# Plasmodium falciparum PF3D7_1327800 (ribose-phosphate diphosphokinase)

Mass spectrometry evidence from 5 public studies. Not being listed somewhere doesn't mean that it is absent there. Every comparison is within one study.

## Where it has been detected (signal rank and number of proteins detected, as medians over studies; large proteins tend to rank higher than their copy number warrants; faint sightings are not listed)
• cultured cells [#810 of 3800 (2 studies, 520 to 1100)]
• asexual blood stage (Plasmodium falciparum with Homo sapiens) [#1000 of 5900 (1 study)]
• gametocytes [#890 of 4300 (1 study)]
• cultured cells (Plasmodium falciparum with Homo sapiens) [#780 of 2500 (1 study)]
• stage V gametocytes [#1600 of 2300 (1 study)]